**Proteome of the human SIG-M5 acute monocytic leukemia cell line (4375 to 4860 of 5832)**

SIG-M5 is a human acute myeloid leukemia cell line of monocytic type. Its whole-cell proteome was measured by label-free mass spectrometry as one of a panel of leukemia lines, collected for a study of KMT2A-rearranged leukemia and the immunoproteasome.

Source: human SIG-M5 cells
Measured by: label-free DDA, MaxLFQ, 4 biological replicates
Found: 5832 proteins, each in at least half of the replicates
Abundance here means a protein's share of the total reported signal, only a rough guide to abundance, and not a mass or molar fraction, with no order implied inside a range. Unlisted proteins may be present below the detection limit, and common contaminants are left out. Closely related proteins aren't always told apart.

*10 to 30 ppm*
Gene	Name
ABCC1	Multidrug resistance-associated protein 1
ACBD5	Acyl-CoA-binding domain-containing protein 5
ACOT8	Acyl-coenzyme A thioesterase 8
ACSS2	Acetyl-coenzyme A synthetase, cytoplasmic
ACYP1	Acylphosphatase-1
AKT2	RAC-beta serine/threonine-protein kinase
ANKZF1	tRNA endonuclease ANKZF1
APOL2	Apolipoprotein L2
ARK2N	Protein ARK2N
BAG4	BAG family molecular chaperone regulator 4
BCL11A	BCL11 transcription factor A
BCL2	Apoptosis regulator Bcl-2
BUB1B	Mitotic checkpoint serine/threonine-protein kinase BUB1 beta
CDYL	Chromodomain Y-like protein
CHUK	Inhibitor of nuclear factor kappa-B kinase subunit alpha
CKMT1A	Creatine kinase U-type, mitochondrial
CTU1	Cytoplasmic tRNA 2-thiolation protein 1
CUEDC2	CUE domain-containing protein 2
CYB5R4	Cytochrome b5 reductase 4
DCP2	m7GpppN-mRNA hydrolase
DGCR8	Microprocessor complex subunit DGCR8
EP300	Histone acetyltransferase p300
ERC1	ELKS/Rab6-interacting/CAST family member 1
EXOC6	Exocyst complex component 6
FUNDC2	FUN14 domain-containing protein 2
FYCO1	FYVE and coiled-coil domain-containing protein 1
GET4	Golgi to ER traffic protein 4 homolog
GIPC1	PDZ domain-containing protein GIPC1
GLE1	mRNA export factor GLE1
GRPEL2	GrpE protein homolog 2, mitochondrial
HSD17B7	3-keto-steroid reductase/17-beta-hydroxysteroid dehydrogenase 7
INPP5B	Type II inositol 1,4,5-trisphosphate 5-phosphatase
ITPR3	Inositol 1,4,5-trisphosphate-gated calcium channel ITPR3
KAT2A	Histone acetyltransferase KAT2A
KDM3A	Lysine-specific demethylase 3A
KIF23	Kinesin-like protein KIF23
KLHDC4	Kelch domain-containing protein 4
KNSTRN	Small kinetochore-associated protein
L3MBTL2	Lethal(3)malignant brain tumor-like protein 2
LRCH1	Leucine-rich repeat and calponin homology domain-containing protein 1
MBP	Myelin basic protein
MED27	Mediator of RNA polymerase II transcription subunit 27
MFSD1	Lysosomal dipeptide transporter MFSD1
MIDEAS	Mitotic deacetylase-associated SANT domain protein
MIS12	Protein MIS12 homolog
MIS18A	Protein Mis18-alpha
MPDU1	Mannose-P-dolichol utilization defect 1 protein
MRPL21	Large ribosomal subunit protein bL21m
MTMR12	Myotubularin-related protein 12
MYO1C	Unconventional myosin-Ic
NDUFA11	NADH dehydrogenase [ubiquinone] 1 alpha subcomplex subunit 11
NEDD1	Protein NEDD1
NEMP1	Nuclear envelope integral membrane protein 1
NEPRO	Nucleolus and neural progenitor protein
NFRKB	Nuclear factor related to kappa-B-binding protein
NKTR	NK-tumor recognition protein
OSBPL11	Oxysterol-binding protein-related protein 11
PAPOLG	Poly(A) polymerase gamma
PARP10	Protein mono-ADP-ribosyltransferase PARP10
PCBD2	Pterin-4-alpha-carbinolamine dehydratase 2
PIP4P1	Type 1 phosphatidylinositol 4,5-bisphosphate 4-phosphatase
PLD4	5'-3' exonuclease PLD4
POP7	Ribonuclease P protein subunit p20
PPP1R21	Protein phosphatase 1 regulatory subunit 21
PRKRIP1	PRKR-interacting protein 1
R3HDM1	R3H domain-containing protein 1
RAB24	Ras-related protein Rab-24
RAP2C	Ras-related protein Rap-2c
RFX5	DNA-binding protein RFX5
RINT1	RAD50-interacting protein 1
RRAGA/RRAGB	Ras-related GTP-binding protein A
RSBN1	Lysine-specific demethylase 9
SKA3	Spindle and kinetochore-associated protein 3
SLAIN2	SLAIN motif-containing protein 2
SLC38A10	Solute carrier family 38 member 10
SPDL1	Protein Spindly
SPIN1	Spindlin-1
SQLE	Squalene monooxygenase
ST14	Suppressor of tumorigenicity 14 protein
STAM2	Signal transducing adapter molecule 2
STK17B	Serine/threonine-protein kinase 17B
STK38L	Serine/threonine-protein kinase 38-like
STRIP1	Striatin-interacting protein 1
TAF9	Transcription initiation factor TFIID subunit 9
TAPBPL	Tapasin-related protein
TEX30	Testis-expressed protein 30
THNSL1	Threonine synthase-like 1
TM7SF3	Transmembrane 7 superfamily member 3
TMEM14C	Transmembrane protein 14C
TMEM87A	Transmembrane protein 87A
TRIM26	Tripartite motif-containing protein 26
TSC2	Tuberin
TTC9C	Tetratricopeptide repeat protein 9C
USP28	Ubiquitin carboxyl-terminal hydrolase 28
VPS39	Vam6/Vps39-like protein
VRK3	Serine/threonine-protein kinase VRK3
WDR6	tRNA (34-2'-O)-methyltransferase regulator WDR6
ZC3H7B	Zinc finger CCCH domain-containing protein 7B
ZC3H8	Zinc finger CCCH domain-containing protein 8
ZCCHC17	Zinc finger CCHC domain-containing protein 17
ZMIZ1	Zinc finger MIZ domain-containing protein 1

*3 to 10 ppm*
Gene	Description
ACAD10	Acyl-CoA dehydrogenase family member 10
ACAD8	Isobutyryl-CoA dehydrogenase, mitochondrial
ACTR5	Actin-related protein 5
ADAM17	Disintegrin and metalloproteinase domain-containing protein 17
AGO1	Protein argonaute-1
AGTRAP	Type-1 angiotensin II receptor-associated protein
AKAP11	A-kinase anchor protein 11
ALDH1L2	Mitochondrial 10-formyltetrahydrofolate dehydrogenase
ALG11	GDP-Man:Man(3)GlcNAc(2)-PP-Dol alpha-1,2-mannosyltransferase
ALG3	Dol-P-Man:Man(5)GlcNAc(2)-PP-Dol alpha-1,3-mannosyltransferase
ANKRD52	Serine/threonine-protein phosphatase 6 regulatory ankyrin repeat subunit C
AP1S1	AP-1 complex subunit sigma-1A
ARHGAP9	Rho GTPase-activating protein 9
ARID4A	AT-rich interactive domain-containing protein 4A
ARIH2	E3 ubiquitin-protein ligase ARIH2
ARL3	ADP-ribosylation factor-like protein 3
ARL6IP6	ADP-ribosylation factor-like protein 6-interacting protein 6
ARMH3	Armadillo-like helical domain-containing protein 3
ARNT	Aryl hydrocarbon receptor nuclear translocator
ARRB1	Beta-arrestin-1
ASDURF	ASNSD1 upstream open reading frame protein
ATF2	Cyclic AMP-dependent transcription factor ATF-2
ATG16L1	Autophagy-related protein 16-1
ATG5	Autophagy protein 5
ATG9A	Autophagy-related protein 9A
ATP11A	Phospholipid-transporting ATPase IH
ATP11B	Phospholipid-transporting ATPase IF
ATP13A3	Polyamine-transporting ATPase 13A3
ATP2B1	Plasma membrane calcium-transporting ATPase 1
ATP2C1	Calcium-transporting ATPase type 2C member 1
ATXN3	Ataxin-3
ATXN7L3B	Ataxin-7-like protein 3B
AVL9	Late secretory pathway protein AVL9 homolog
AZI2	5-azacytidine-induced protein 2
B3GAT3	Galactosylgalactosylxylosylprotein 3-beta-glucuronosyltransferase 3
BBX	HMG box transcription factor BBX
BCL7C	B-cell CLL/lymphoma 7 protein family member C
BCOR	BCL-6 corepressor
BLOC1S1	Biogenesis of lysosome-related organelles complex 1 subunit 1
BLOC1S4	Biogenesis of lysosome-related organelles complex 1 subunit 4
BORCS5	BLOC-1-related complex subunit 5
BRD1	Bromodomain-containing protein 1
C11orf98	Uncharacterized protein C11orf98
C15orf40	UPF0235 protein C15orf40
C17orf75	Protein Njmu-R1
C1orf174	UPF0688 protein C1orf174
C1orf52	UPF0690 protein C1orf52
C3orf38	Uncharacterized protein C3orf38
CACTIN	Splicing factor Cactin
CAMKK2	Calcium/calmodulin-dependent protein kinase kinase 2
CANT1	Soluble calcium-activated nucleotidase 1
CARD19	Caspase recruitment domain-containing protein 19
CARD8	Caspase recruitment domain-containing protein 8
CASC3	Protein CASC3
CASP7	Caspase-7
CBR4	3-oxoacyl-[acyl-carrier-protein] reductase
CBX8	Chromobox protein homolog 8
CCDC117	Coiled-coil domain-containing protein 117
CCDC134	Coiled-coil domain-containing protein 134
CCNB2	G2/mitotic-specific cyclin-B2
CCNL2	Cyclin-L2
CD82	CD82 antigen
CDCA5	Sororin
CDK5RAP1	Mitochondrial tRNA methylthiotransferase CDK5RAP1
CDKAL1	Threonylcarbamoyladenosine tRNA methylthiotransferase
CEBPE	CCAAT/enhancer-binding protein epsilon
CEBPG	CCAAT/enhancer-binding protein gamma
CEP250	Centrosome-associated protein CEP250
CEP41	Centrosomal protein of 41 kDa
CEPT1	Choline/ethanolaminephosphotransferase 1
CHAC2	Glutathione-specific gamma-glutamylcyclotransferase 2
CIB1	Calcium and integrin-binding protein 1
CIZ1	Cip1-interacting zinc finger protein
CKS2	Cyclin-dependent kinases regulatory subunit 2
CLGN	Calmegin
CLYBL	Citramalyl-CoA lyase, mitochondrial
CMC2	COX assembly mitochondrial protein 2 homolog
CNNM3	Metal transporter CNNM3
COQ7	NADPH-dependent 3-demethoxyubiquinone 3-hydroxylase, mitochondrial
CPNE8	Copine-8
CRELD1	Protein disulfide isomerase CRELD1
CRK	Adapter molecule crk
CSNK1G2	Casein kinase I isoform gamma-2
CTU2	Cytoplasmic tRNA 2-thiolation protein 2
CXCR4	C-X-C chemokine receptor type 4
DBN1	Drebrin
DENND10/DENND10P1	DENN domain-containing protein 10
DGUOK	Deoxyguanosine kinase, mitochondrial
DHX57	Putative ATP-dependent RNA helicase DHX57
DMAC2	Distal membrane-arm assembly complex protein 2
DNAAF10	Dynein axonemal assembly factor 10
DNAJA4	DnaJ homolog subfamily A member 4
DNAJC12	DnaJ homolog subfamily C member 12
DPH2	2-(3-amino-3-carboxypropyl)histidine synthase subunit 2
EARS2	Nondiscriminating glutamyl-tRNA synthetase EARS2, mitochondrial
ECE2	Endothelin-converting enzyme 2
ECSIT	Evolutionarily conserved signaling intermediate in Toll pathway, mitochondrial
EEF1AKMT1	EEF1A lysine methyltransferase 1
EHBP1L1	EH domain-binding protein 1-like protein 1
EHD3	EH domain-containing protein 3
EIF4ENIF1	Eukaryotic translation initiation factor 4E transporter
ELP6	Elongator complex protein 6
ENDOD1	Endonuclease domain-containing 1 protein
ENO2	Gamma-enolase
ENOSF1	Mitochondrial enolase superfamily member 1
ERCC4	DNA repair endonuclease XPF
ERI3	ERI1 exoribonuclease 3
EXD2	Exonuclease 3'-5' domain-containing protein 2
F5GX68	
FAM118B	Protein FAM118B
FAM32A	Protein FAM32A
FAM98C	Protein FAM98C
FARS2	Phenylalanine--tRNA ligase, mitochondrial
FBXL6	F-box/LRR-repeat protein 6
FBXO6	F-box only protein 6
FCGRT	IgG receptor FcRn large subunit p51
FCHO1	F-BAR domain only protein 1
FKBP11	Peptidyl-prolyl cis-trans isomerase FKBP11
FRY	Protein furry homolog
FUCA1	Tissue alpha-L-fucosidase
FUCA2	Plasma alpha-L-fucosidase
GALNS	N-acetylgalactosamine-6-sulfatase
GCAT	2-amino-3-ketobutyrate coenzyme A ligase, mitochondrial
GCC1	GRIP and coiled-coil domain-containing protein 1
GCFC2	Intron Large complex component GCFC2
GCSH	Glycine cleavage system H protein, mitochondrial
GINS1	DNA replication complex GINS protein PSF1
GLT8D1	Glycosyltransferase 8 domain-containing protein 1
GMFB	Glia maturation factor beta
GNB1L	Guanine nucleotide-binding protein subunit beta-like protein 1
GNPNAT1	Glucosamine 6-phosphate N-acetyltransferase
GOLGA7	Golgin subfamily A member 7
GORAB	RAB6-interacting golgin
GPATCH11	G patch domain-containing protein 11
GRB10	Growth factor receptor-bound protein 10
GSE1	Genetic suppressor element 1
GSK3A	Glycogen synthase kinase-3 alpha
H1-0	Histone H1.0
HDDC3	Guanosine-3',5'-bis(diphosphate) 3'-pyrophosphohydrolase MESH1
HELB	DNA helicase B
HERC5	E3 ISG15--protein ligase HERC5
HIRA	Protein HIRA
HLA-E	HLA class I histocompatibility antigen, alpha chain E
HMCES	Abasic site processing protein HMCES
HMG20B	SWI/SNF-related matrix-associated actin-dependent regulator of chromatin subfamily E member 1-related
HPS3	BLOC-2 complex member HPS3
HPS5	BLOC-2 complex member HPS5
HPSE	Heparanase
HSH2D	Hematopoietic SH2 domain-containing protein
HSP90AB4P	Putative heat shock protein HSP 90-beta 4
IGFBP2	Insulin-like growth factor-binding protein 2
IL1RAP	Interleukin-1 receptor accessory protein
INPP1	Inositol polyphosphate 1-phosphatase
INPP4A	Inositol polyphosphate-4-phosphatase type I A
INTS8	Integrator complex subunit 8
IQGAP3	Ras GTPase-activating-like protein IQGAP3
ISCA2	Iron-sulfur cluster assembly 2 homolog, mitochondrial
ITPR2	Inositol 1,4,5-trisphosphate-gated calcium channel ITPR2
ITPRIP	Inositol 1,4,5-trisphosphate receptor-interacting protein
ITSN1	Intersectin-1
JUNB	Transcription factor JunB
JUND	Transcription factor JunD
KANSL1	KAT8 regulatory NSL complex subunit 1
KATNB1	Katanin p80 WD40 repeat-containing subunit B1
KDM2B	Lysine-specific demethylase 2B
KDM4B	Lysine-specific demethylase 4B
KLF16	Krueppel-like factor 16
L3MBTL3	Lethal(3)malignant brain tumor-like protein 3
LENG8	Leukocyte receptor cluster member 8
LIG4	DNA ligase 4
LIN7A	Protein lin-7 homolog A
LPCAT4	Lysophospholipid acyltransferase LPCAT4
LRIF1	Ligand-dependent nuclear receptor-interacting factor 1
LYSMD2	LysM and putative peptidoglycan-binding domain-containing protein 2
MAF1	Repressor of RNA polymerase III transcription MAF1 homolog
MANBA	Beta-mannosidase
MAPK8/MAPK10	Mitogen-activated protein kinase 8
MARK3	MAP/microtubule affinity-regulating kinase 3
MEAF6	Chromatin modification-related protein MEAF6
MED19	Mediator of RNA polymerase II transcription subunit 19
MED20	Mediator of RNA polymerase II transcription subunit 20
MED25	Mediator of RNA polymerase II transcription subunit 25
MED28	Mediator of RNA polymerase II transcription subunit 28
MED6	Mediator of RNA polymerase II transcription subunit 6
MICU2	Calcium uptake protein 2, mitochondrial
MID1IP1	Mid1-interacting protein 1
MIOS	GATOR2 complex protein MIOS
MLST8	Target of rapamycin complex subunit LST8
MLYCD	Malonyl-CoA decarboxylase, mitochondrial
MOB3A	MOB kinase activator 3A
MRPL32	Large ribosomal subunit protein bL32m
MT-ND1	NADH-ubiquinone oxidoreductase chain 1
MTFR1L	Mitochondrial fission regulator 1-like
MTHFS	5-formyltetrahydrofolate cyclo-ligase
MTO1	5-taurinomethyluridine-[tRNA] synthase subunit MTO1, mitochondrial
MYH7B	Myosin-7B
MYL6B	Myosin light chain 6B
MZT2A	Mitotic-spindle organizing protein 2A
NAAA	N-acylethanolamine-hydrolyzing acid amidase
NAGPA	N-acetylglucosamine-1-phosphodiester alpha-N-acetylglucosaminidase
NCAPH2	Condensin-2 complex subunit H2
NCS1	Neuronal calcium sensor 1
NDUFC1	NADH dehydrogenase [ubiquinone] 1 subunit C1, mitochondrial
NF1	Neurofibromin
NFATC2IP	NFATC2-interacting protein
NFX1	Transcriptional repressor NF-X1
NFXL1	NF-X1-type zinc finger protein NFXL1
NFYB	Nuclear transcription factor Y subunit beta
NIBAN2	Protein Niban 2
NKAP	NF-kappa-B-activating protein
NME6	Nucleoside diphosphate kinase 6
NOCT	Nocturnin
NQO2	Ribosyldihydronicotinamide dehydrogenase [quinone]
NR2C2AP	Nuclear receptor 2C2-associated protein
NRF1	Nuclear respiratory factor 1
NRM	Nurim
NRROS	Transforming growth factor beta activator LRRC33
NSL1	Kinetochore-associated protein NSL1 homolog
NSMCE1	Non-structural maintenance of chromosomes element 1 homolog
NUDT8	Mitochondrial coenzyme A diphosphatase NUDT8
NUFIP1	FMR1-interacting protein NUFIP1
ODF2	Outer dense fiber protein 2
ORC1	Origin recognition complex subunit 1
PACS1	Phosphofurin acidic cluster sorting protein 1
PAN3	PAN2-PAN3 deadenylation complex subunit PAN3
PARG	Poly(ADP-ribose) glycohydrolase
PARP4	Protein mono-ADP-ribosyltransferase PARP4
PAXX	Protein PAXX
PCYOX1L	Prenylcysteine oxidase 1-like
PDCD2	Programmed cell death protein 2
PDLIM7	PDZ and LIM domain protein 7
PDPK1/PDPK2P	3-phosphoinositide-dependent protein kinase 1
PDRG1	p53 and DNA damage-regulated protein 1
PEX16	Peroxisomal membrane protein PEX16
PHC2	Polyhomeotic-like protein 2
PIGG	GPI ethanolamine phosphate transferase 2, catalytic subunit
PIGU	GPI-anchor transamidase component PIGU
PIK3CB	Phosphatidylinositol 4,5-bisphosphate 3-kinase catalytic subunit beta isoform
PIP5K1A	Phosphatidylinositol 4-phosphate 5-kinase type-1 alpha
PLD1	Phospholipase D1
PLEKHA2	Pleckstrin homology domain-containing family A member 2
PLS1	Plastin-1
PMS1	PMS1 protein homolog 1
PNPLA6	Patatin-like phospholipase domain-containing protein 6
PODXL	Podocalyxin
POLE2	DNA polymerase epsilon subunit 2
POLG2	DNA polymerase subunit gamma-2
POLR3F	DNA-directed RNA polymerase III subunit RPC6
POM121C	Nuclear envelope pore membrane protein POM 121C
POMK	Protein O-mannose kinase
POP4	Ribonuclease P protein subunit p29
PPFIA3	Liprin-alpha-3
PPOX	Protoporphyrinogen oxidase
PPP2CB	Serine/threonine-protein phosphatase 2A catalytic subunit beta isoform
PRPF18	Pre-mRNA-splicing factor 18
PRSS57	Serine protease 57
PRUNE1	Exopolyphosphatase PRUNE1
PRXL2A	Peroxiredoxin-like 2A
PSMC3IP	Homologous-pairing protein 2 homolog
PTEN	Phosphatidylinositol 3,4,5-trisphosphate 3-phosphatase and dual-specificity protein phosphatase PTEN
PTPMT1	Phosphatidylglycerophosphatase and protein-tyrosine phosphatase 1
PTPN9	Tyrosine-protein phosphatase non-receptor type 9
PTPRE	Receptor-type tyrosine-protein phosphatase epsilon
PUS10	tRNA pseudouridine synthase Pus10
PUS7L	Pseudouridylate synthase PUS7L
Q6ZSR9	Uncharacterized protein FLJ45252
QNG1	Queuosine 5'-phosphate N-glycosylase/hydrolase
RAB31	Ras-related protein Rab-31
RABEPK	Rab9 effector protein with kelch motifs
RABIF	Guanine nucleotide exchange factor MSS4
RALGAPB	Ral GTPase-activating protein subunit beta
RBL1	Retinoblastoma-like protein 1
RBM45	RNA-binding protein 45
RBMXL1	RNA binding motif protein, X-linked-like-1
RBX1	E3 ubiquitin-protein ligase RBX1
RNASEH1	Ribonuclease H1
RPP25	Ribonuclease P protein subunit p25
RPS6KB2	Ribosomal protein S6 kinase beta-2
RTN4IP1	NAD(P)H oxidoreductase RTN4IP1, mitochondrial
RUSF1	RUS family member 1
RWDD4	RWD domain-containing protein 4
SATB1	DNA-binding protein SATB1
SBF1	Myotubularin-related protein 5
SCRN2	Secernin-2
SENP1	Sentrin-specific protease 1
SERINC3	Serine incorporator 3
SETD7	Histone-lysine N-methyltransferase SETD7
SETMAR	Histone-lysine N-methyltransferase SETMAR
SFXN2	Sideroflexin-2
SIKE1	Suppressor of IKBKE 1
SIRT5	NAD-dependent protein deacylase sirtuin-5, mitochondrial
SKP2	S-phase kinase-associated protein 2
SLC25A32	Solute carrier family 25 member 32
SLC25A4	ADP/ATP translocase 1
SLC27A2	Long-chain fatty acid transport protein 2
SLC39A11	Zinc transporter ZIP11
SLC39A6	Zinc transporter ZIP6
SLC43A1	Large neutral amino acids transporter small subunit 3
SLC4A2	Anion exchange protein 2
SLC5A6	Sodium-dependent multivitamin transporter
SLC66A2	Solute carrier family 66 member 2
SMG9	Nonsense-mediated mRNA decay factor SMG9
SMYD2	N-lysine methyltransferase SMYD2
SNRNP27	U4/U6.U5 small nuclear ribonucleoprotein 27 kDa protein
SNX18	Sorting nexin-18
SPECC1L	Cytospin-A
SREK1IP1	Protein SREK1IP1
SS18	Protein SSXT
STAMBPL1	AMSH-like protease
STARD7	StAR-related lipid transfer protein 7, mitochondrial
STK3	Serine/threonine-protein kinase 3
STX10	Syntaxin-10
SYNGR1	Synaptogyrin-1
TANK	TRAF family member-associated NF-kappa-B activator
TAOK1	Serine/threonine-protein kinase TAO1
TBC1D24	TBC1 domain family member 24
TCF3	Transcription factor E2-alpha
TLE4	Transducin-like enhancer protein 4
TMEM106B	Transmembrane protein 106B
TMEM126A	Transmembrane protein 126A
TMEM131	Transmembrane protein 131
TMEM161A	Transmembrane protein 161A
TMEM38B	Trimeric intracellular cation channel type B
TMEM59	Transmembrane protein 59
TMUB1	Transmembrane and ubiquitin-like domain-containing protein 1
TNFAIP2	Tumor necrosis factor alpha-induced protein 2
TNRC6B	Trinucleotide repeat-containing gene 6B protein
TOP3A	DNA topoisomerase 3-alpha
TOR1B	Torsin-1B
TP53	Cellular tumor antigen p53
TRADD	Tumor necrosis factor receptor type 1-associated DEATH domain protein
TRAPPC10	Trafficking protein particle complex subunit 10
TRAPPC9	Trafficking protein particle complex subunit 9
TRIM59	Tripartite motif-containing protein 59
TRIP10	Cdc42-interacting protein 4
TRMT10A	tRNA methyltransferase 10 homolog A
TSEN54	tRNA-splicing endonuclease subunit Sen54
TSPAN14	Tetraspanin-14
TSSC4	U5 small nuclear ribonucleoprotein TSSC4
TTC17	Tetratricopeptide repeat protein 17
TTC19	Tetratricopeptide repeat protein 19, mitochondrial
TUBA8	Tubulin alpha-8 chain
UBE2F	NEDD8-conjugating enzyme UBE2F
UBE2H	Ubiquitin-conjugating enzyme E2 H
UBE2R2	Ubiquitin-conjugating enzyme E2 R2
UBL7	Ubiquitin-like protein 7
UBN1	Ubinuclein-1
UBR2	E3 ubiquitin-protein ligase UBR2
UQCC6	Ubiquinol-cytochrome c reductase complex assembly factor 6
URM1	Ubiquitin-related modifier 1
USP32	Ubiquitin carboxyl-terminal hydrolase 32
UVRAG	UV radiation resistance-associated gene protein
VAV2	Guanine nucleotide exchange factor VAV2
VAV3	Guanine nucleotide exchange factor VAV3
VEZF1	Vascular endothelial zinc finger 1
VHL	von Hippel-Lindau disease tumor suppressor
VMA22	Vacuolar ATPase assembly protein VMA22
VMP1	Vacuole membrane protein 1
VPS13D	Intermembrane lipid transfer protein VPS13D
VPS26C	Vacuolar protein sorting-associated protein 26C
VPS37A	Vacuolar protein sorting-associated protein 37A
VPS37B	Vacuolar protein sorting-associated protein 37B
VPS41	Vacuolar protein sorting-associated protein 41 homolog
VRK2	Serine/threonine-protein kinase VRK2
WASF1	Actin-binding protein WASF1
WASHC3	WASH complex subunit 3
WDCP	WD repeat and coiled-coil-containing protein
WDR81	WD repeat-containing protein 81
WDR89	WD repeat-containing protein 89
XXYLT1	Xyloside xylosyltransferase 1
XYLB	Xylulose kinase
YDJC	Carbohydrate deacetylase
YIPF5	Protein YIPF5
YRDC	Threonylcarbamoyl-AMP synthase
ZDHHC5	Palmitoyltransferase ZDHHC5
ZFC3H1	Zinc finger C3H1 domain-containing protein
ZNF217	Zinc finger protein 217
ZNF318	Zinc finger protein 318
ZNF384	Zinc finger protein 384
ZNF460	Zinc finger protein 460
ZNF512B	Zinc finger protein 512B
ZNF574	Zinc finger protein 574
ZNF592	Zinc finger protein 592
ZNF687	Zinc finger protein 687
ZNFX1	NFX1-type zinc finger-containing protein 1